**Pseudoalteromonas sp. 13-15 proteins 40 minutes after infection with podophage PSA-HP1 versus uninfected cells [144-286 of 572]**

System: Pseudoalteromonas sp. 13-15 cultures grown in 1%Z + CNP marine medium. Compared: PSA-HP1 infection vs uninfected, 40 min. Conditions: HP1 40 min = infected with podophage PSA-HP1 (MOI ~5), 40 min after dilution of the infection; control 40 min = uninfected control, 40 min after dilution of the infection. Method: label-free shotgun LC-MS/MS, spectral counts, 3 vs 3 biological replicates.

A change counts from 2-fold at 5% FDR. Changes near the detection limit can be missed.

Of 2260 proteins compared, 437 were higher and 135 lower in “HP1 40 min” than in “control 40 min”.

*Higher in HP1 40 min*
id	name	fold_change	same_direction_in	q
HP1_6frm_41366:41938_rev		14x	3/3	0.05
ATS72_07485	5-methyltetrahydrofolate--homocysteine methyltransferase	13x	3/3	0.002
HP1_6frm_31801:32340_rev		13x	3/3	0.005
ATS72_16150	bifunctional imidazole glycerol-phosphate dehydratase/histidinol phosphatase	13x	3/3	0.0005
ATS72_00380	cobyrinic acid a,c-diamide synthase	13x	3/3	0.002
ATS72_13090	histidine ammonia-lyase	13x	3/3	0.002
ATS72_10915	diaminopimelate decarboxylase	13x	3/3	0.002
ATS72_15010	hypothetical protein	13x	3/3	0.002
ATS72_17620	NADPH:quinone reductase	13x	3/3	0.002
ATS72_10870	CBS domain-containing protein	13x	3/3	0.002
ATS72_00100	flagellar biosynthesis anti-sigma factor FlgM	13x	3/3	0.003
ATS72_17020	hypothetical protein	12x	3/3	0.0007
ATS72_08650	16S rRNA methyltransferase	12x	3/3	0.003
ATS72_03435	replication initiation regulator SeqA	12x	3/3	0.0005
ATS72_01085	leucine--tRNA ligase	12x	3/3	0.0001
HP1_6frm_25642:26532_rev		12x	3/3	0.002
ATS72_08690	tyrosine--tRNA ligase	12x	3/3	0.0005
ATS72_12975	carbonic anhydrase	12x	3/3	0.002
ATS72_05955	2OG-Fe(II) oxygenase	12x	3/3	0.0004
HP1_6frm_14011:15213_fwd		12x	3/3	0.003
ATS72_05015	branched-chain amino acid aminotransferase	12x	3/3	0.0007
ATS72_04145	3-phosphoshikimate 1-carboxyvinyltransferase	12x	3/3	0.002
ATS72_00670	aromatic amino acid aminotransferase	12x	3/3	0.0003
ATS72_15435	L-aspartate oxidase	12x	3/3	0.0009
ATS72_05415	acyltransferase	12x	3/3	0.003
ATS72_05260	dTMP kinase	12x	3/3	0.0008
ATS72_10180	deoxyribose-phosphate aldolase	12x	3/3	0.003
ATS72_12080	ABC transporter ATP-binding protein	11x	3/3	0.02
ATS72_13540	capsular biosynthesis protein	11x	3/3	0.004
HP1_6frm_10933:11463_fwd		11x	3/3	0.04
ATS72_17010	ATP-binding protein	11x	3/3	0.0008
ATS72_00815	peptidase M16	11x	3/3	0.001
ATS72_09210	glycerate dehydrogenase	11x	3/3	0.005
ATS72_09345	bifunctional 4'-phosphopantothenoylcysteine decarboxylase/phosphopantothenoylcysteine synthetase	11x	3/3	0.003
ATS72_04225	NAD(P)H nitroreductase	11x	3/3	0.004
ATS72_14405	chromosome segregation protein SMC	11x	3/3	0.0008
ATS72_10005	adenylosuccinate synthase	10x	3/3	0.0004
ATS72_13850	ribosome biogenesis GTPase RsgA	10x	3/3	0.006
ATS72_00505	peptidylprolyl isomerase	10x	3/3	0.001
ATS72_15075	ribosome biogenesis GTPase Der	10x	3/3	9e-05
ATS72_13370	oligopeptidase A	9.8x	3/3	0.0007
ATS72_14765	phosphoglycerate kinase	9.7x	3/3	0.0003
ATS72_10510	two-component sensor histidine kinase	9.7x	3/3	0.005
HP1_6frm_36603:36929_rev		9.7x	3/3	0.02
ATS72_12860	hypothetical protein	9.6x	3/3	0.001
ATS72_05275	beta-ketoacyl-[acyl-carrier-protein] synthase II	9.4x	3/3	0.003
ATS72_12895	orotate phosphoribosyltransferase	9.4x	3/3	0.0005
ATS72_10545	aconitate hydratase	9.4x	3/3	0.001
ATS72_06530	2,3,4,5-tetrahydropyridine-2,6-dicarboxylate N-succinyltransferase	9.2x	3/3	0.003
ATS72_08450	valine--tRNA ligase	9.2x	3/3	0.0003
ATS72_16080	LOG family protein	9.1x	3/3	0.0005
ATS72_13365	glutathione-disulfide reductase	9.1x	3/3	0.0007

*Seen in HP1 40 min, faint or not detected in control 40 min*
gene_or_accession	description	replicates_detected
ATS72_07490	homoserine O-succinyltransferase	3/3
ATS72_11795	hypothetical protein	3/3
ATS72_08180	homoserine kinase	3/3
ATS72_16135	imidazole glycerol phosphate synthase subunit HisF	3/3
ATS72_07925	LysR family transcriptional regulator	3/3
ATS72_05245	metal-dependent hydrolase	3/3
ATS72_13995	3-deoxy-D-manno-octulosonate 8-phosphate phosphatase	3/3
ATS72_06125	hypothetical protein	3/3
ATS72_11040	dihydroneopterin triphosphate 2'-epimerase	3/3
ATS72_05530	exodeoxyribonuclease V subunit beta	3/3
ATS72_16785	SAM-dependent methyltransferase	3/3
ATS72_02130	fumarate hydratase	3/3
ATS72_08960	diguanylate cyclase response regulator	3/3
HP1_6frm_33664:33894_rev		3/3
ATS72_01715	hypothetical protein	3/3
ATS72_04640	arsenate reductase	3/3
ATS72_00390	response regulator	3/3
ATS72_12880	guanylate kinase	3/3
ATS72_14350	DNA-binding response regulator	3/3
HP1_6frm_15189:15500_fwd		3/3
ATS72_09055	ADP-ribose diphosphatase	3/3
ATS72_15860	glycogen debranching enzyme GlgX	3/3
ATS72_02185	dihydroorotase	3/3
ATS72_14040	UDP-N-acetylglucosamine 1-carboxyvinyltransferase	3/3
ATS72_10665	EVE domain-containing protein	3/3
ATS72_16270	23S rRNA methyltransferase	3/3
ATS72_01060	23S rRNA (pseudouridine(1915)-N(3))-methyltransferase RlmH	3/3
ATS72_07455	twin-arginine translocation pathway signal protein	3/3
ATS72_06100	hydroxyacylglutathione hydrolase	3/3
ATS72_08290	DNA mismatch repair protein MutT	3/3
ATS72_18110	oxidoreductase	3/3
ATS72_13225	3-dehydroquinate synthase	3/3
ATS72_06015	phosphoribosylglycinamide formyltransferase	3/3
ATS72_09480	dephospho-CoA kinase	3/3
ATS72_10265	hypothetical protein	3/3
HP1_6frm_9000:9290_fwd		3/3
ATS72_12205	hypothetical protein	3/3
ATS72_01480	lactoylglutathione lyase	3/3
ATS72_10770	chemotaxis protein	3/3

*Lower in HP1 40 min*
gene_or_accession	protein	fold_change	same_direction_in	q
ATS72_01665	DUF305 domain-containing protein	3.6x	3/3	0.02
ATS72_05435	hypothetical protein	3.6x	3/3	0.03
ATS72_09505	sensor histidine kinase	3.6x	3/3	0.008
ATS72_07640	penicillin-binding protein 1B	3.4x	3/3	0.007
ATS72_04085	multidrug transporter AcrB	3.3x	3/3	0.01
ATS72_11755	two-component system sensor histidine kinase/response regulator	3.3x	3/3	0.01
ATS72_05770	hypothetical protein	3.2x	3/3	0.01
ATS72_00755	protein BatD	3.2x	3/3	0.002
ATS72_03095	multidrug ABC transporter ATP-binding protein	3.1x	3/3	0.006
ATS72_08590	efflux transporter periplasmic adaptor subunit	3.1x	3/3	0.04
ATS72_09170	hypothetical protein	3.1x	3/3	0.003
ATS72_04120	lipopolysaccharide assembly protein LapB	3.1x	3/3	0.05
ATS72_17535	GGDEF domain-containing protein	3.1x	3/3	0.04
ATS72_01785	cytochrome-c peroxidase	3.1x	3/3	0.001
ATS72_06375	hypothetical protein	3.1x	3/3	0.004
ATS72_15780	choline dehydrogenase	3x	3/3	0.003
ATS72_07130	UDP-forming cellulose synthase catalytic subunit	3x	3/3	0.03
ATS72_10175	hypothetical protein	3x	3/3	0.01
ATS72_14055	hypothetical protein	3x	3/3	0.01
ATS72_12400	methyl-accepting chemotaxis protein	2.9x	3/3	0.004
ATS72_01660	glutaredoxin family protein	2.9x	3/3	0.03
ATS72_04965	beta-glucosidase	2.9x	3/3	0.01
ATS72_07635	chemotaxis protein	2.9x	3/3	0.003
ATS72_16855	diguanylate cyclase	2.9x	3/3	0.03
ATS72_12730	type II secretion system protein GspJ	2.9x	3/3	0.03
ATS72_01780	efflux transporter periplasmic adaptor subunit	2.8x	3/3	0.04
ATS72_11915	GGDEF domain-containing protein	2.8x	3/3	0.03
ATS72_04870	ATP-binding protein	2.8x	3/3	0.03
ATS72_15570	multidrug efflux RND transporter permease subunit	2.8x	3/3	0.008
ATS72_11235	hypothetical protein	2.8x	3/3	0.01
ATS72_09225	hybrid sensor histidine kinase/response regulator	2.8x	3/3	0.02
ATS72_14780	phosphate regulon sensor histidine kinase PhoR	2.8x	3/3	0.01
ATS72_12425	transporter	2.7x	3/3	0.04
ATS72_02490	acriflavin resistance protein	2.7x	3/3	0.004
ATS72_15490	two-component sensor histidine kinase BarA	2.7x	3/3	0.004
ATS72_00530	pilus assembly protein PilW	2.6x	3/3	0.02
ATS72_15585	acyl-CoA dehydrogenase	2.6x	3/3	0.0008
ATS72_06425	cytochrome d terminal oxidase subunit 1	2.6x	3/3	0.02
ATS72_04515	alpha-amylase	2.6x	3/3	0.02
ATS72_02495	efflux transporter periplasmic adaptor subunit	2.6x	3/3	0.04
ATS72_04560	dicarboxylate/amino acid:cation symporter	2.6x	3/3	0.04
ATS72_06365	hybrid sensor histidine kinase/response regulator	2.6x	3/3	0.005
ATS72_00745	hypothetical protein	2.5x	3/3	0.03
ATS72_16310	biopolymer transporter ExbB	2.5x	3/3	0.04
ATS72_10815	hybrid sensor histidine kinase/response regulator	2.5x	3/3	0.01
ATS72_11150	hypothetical protein	2.5x	3/3	0.03
ATS72_12765	hypothetical protein	2.5x	3/3	0.03
ATS72_13565	nucleoside-diphosphate sugar epimerase	2.4x	3/3	0.01
ATS72_02220	energy transducer TonB	2.4x	3/3	0.01
ATS72_14010	phospholipid ABC transporter ATP-binding protein MlaF	2.4x	3/3	0.04
ATS72_12710	type II secretion system protein GspF	2.4x	3/3	0.006
ATS72_11945	ubiquinone biosynthesis regulatory protein kinase UbiB	2.4x	3/3	0.02